# yedK (Abasic site processing protein YedK) in Escherichia coli [P76318]

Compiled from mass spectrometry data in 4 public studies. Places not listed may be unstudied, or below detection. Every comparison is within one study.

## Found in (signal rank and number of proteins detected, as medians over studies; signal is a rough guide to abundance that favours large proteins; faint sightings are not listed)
- cultured cells — #1300 of 2200 (3 studies, 1100 to 1500)
- biofilm — #1600 of 2500 (1 study)

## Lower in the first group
- Escherichia coli K-12 MG1655 cells grown in Gutnick minimal medium and nitrogen-starved for 24 h | hfq deletion vs wild type | 2.2× (n=3)